**3-Dehydrocholic acid**

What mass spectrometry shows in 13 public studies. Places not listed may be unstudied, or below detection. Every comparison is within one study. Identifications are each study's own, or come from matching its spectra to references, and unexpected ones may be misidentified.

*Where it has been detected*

- feces (Mus musculus) | 3 studies
- cecum (Mus musculus) | 2 studies
- cecal contents (Mus musculus) | 2 studies
- ileum (Mus musculus) | 1 study
- cecal contents (Mus musculus with Clostridioides difficile) | 1 study
- blood plasma (Mus musculus) | 1 study
- blood plasma (Mus musculus with Plasmodium chabaudi) | 1 study
- blood serum (Mus musculus) | 1 study
- colon contents (Mus musculus) | 1 study
- colon mucosa (Mus musculus) | 1 study
- proximal small intestine contents (Mus musculus) | 1 study
- mid small intestine contents (Mus musculus) | 1 study
- distal small intestine contents (Mus musculus) | 1 study
- blood plasma (Rattus norvegicus) | 1 study
- feces (microbial community with Homo sapiens) | 1 study

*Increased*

- stool of people with primary Clostridioides difficile infection; week 2 vs week 1 after diagnosis: 3.4-fold (n=46)

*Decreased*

- cecal content of cefoperazone-treated adult C57BL/6 mice; 30 h after C. difficile challenge vs before challenge: 4.1-fold (n=7)
- luminal contents of the colon of C57BL/6 mice; amoxicillin vs vehicle: 8.4-fold (n=5)
- luminal contents of the distal small intestine of C57BL/6 mice; amoxicillin vs vehicle: 25-fold (n=6)
- luminal contents of the mid small intestine of C57BL/6 mice; amoxicillin vs vehicle: 12-fold (n=6)
- luminal contents of the proximal small intestine of C57BL/6 mice; amoxicillin vs vehicle: 27-fold (n=6)